Title: Schizosaccharomyces pombe cdc4 (Myosin regulatory light chain cdc4)

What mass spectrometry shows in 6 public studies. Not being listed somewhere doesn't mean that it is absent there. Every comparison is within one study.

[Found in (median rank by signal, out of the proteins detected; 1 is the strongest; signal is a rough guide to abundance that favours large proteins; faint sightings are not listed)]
- cultured cells | rank 680 of 1800 (4 studies, 560 to 730)

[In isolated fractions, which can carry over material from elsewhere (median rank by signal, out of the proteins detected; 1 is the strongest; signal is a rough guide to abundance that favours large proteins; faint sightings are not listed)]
- cultured cells, culture medium | rank 310 of 2800 (1 study)

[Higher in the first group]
- culture medium of Schizosaccharomyces pombe cells grown in defined synthetic medium for 12 h | phosphate starvation for 12 h vs phosphate-replete medium | 1.6-fold (n=3)

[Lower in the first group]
- Schizosaccharomyces pombe whole-cell lysates | phosphate-free medium for 24 h vs before starvation | 1.4-fold